CTHT_0008970 (Peroxisomal targeting signal receptor), Chaetomium thermophilum

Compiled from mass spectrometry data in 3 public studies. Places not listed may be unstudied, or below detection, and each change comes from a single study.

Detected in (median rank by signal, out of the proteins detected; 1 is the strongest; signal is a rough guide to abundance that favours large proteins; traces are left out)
mycelium — #1100 of 3700 (1 study)
cultured cells — #1700 of 5000 (1 study)

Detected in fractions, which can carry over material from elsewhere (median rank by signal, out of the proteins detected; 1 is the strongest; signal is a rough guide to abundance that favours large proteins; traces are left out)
cultured cells, high-molecular-weight SEC fractions — #550 of 3000 (1 study)